# Tox4 TOX high mobility group box family member 4, Rattus norvegicus

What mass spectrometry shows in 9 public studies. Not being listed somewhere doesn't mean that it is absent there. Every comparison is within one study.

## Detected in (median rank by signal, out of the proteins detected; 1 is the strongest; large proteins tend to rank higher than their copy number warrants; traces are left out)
* thymus | rank 1200 of 3800 (1 study)
* INS-1 832/13 cells | rank 2000 of 3200 (1 study)
* INS-1 cells | rank 3000 of 5000 (1 study)
* heart primordium | rank 3700 of 7200 (1 study)
* spermatocytes | rank 2900 of 4300 (1 study)
* primitive heart tube | rank 3800 of 7100 (1 study)
* INS-1E cells | rank 4800 of 10000 (1 study)
* neurointermediate lobe of pituitary | rank 4500 of 7800 (1 study)
* bone marrow mesenchymal stromal cells | rank 4500 of 7300 (1 study)

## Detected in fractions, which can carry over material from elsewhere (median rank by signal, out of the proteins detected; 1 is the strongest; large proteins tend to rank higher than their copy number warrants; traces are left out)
* INS-1E cells, nucleus | rank 2700 of 9300 (1 study)
* INS-1E cells, membranes | rank 2700 of 9300 (1 study)

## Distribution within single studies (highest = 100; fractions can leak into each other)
* fractions of INS-1E cells: nucleus 100, membranes 88, whole 34, cytoplasm 9

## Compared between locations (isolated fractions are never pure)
* Rattus norvegicus INS-1E cells; cytoplasm vs total lysate: 4.8× lower (n=3)
* Rattus norvegicus INS-1E cells; membrane fraction vs total lysate: 2× higher (n=3)
* Rattus norvegicus INS-1E cells; nucleus vs total lysate: 2.6× higher (n=3)

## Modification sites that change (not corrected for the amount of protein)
* T180 phosphorylation (Q99PM1): differentiated rat L6 myotubes; hyperosmotic stress vs untreated: 1.8× lower (n=3)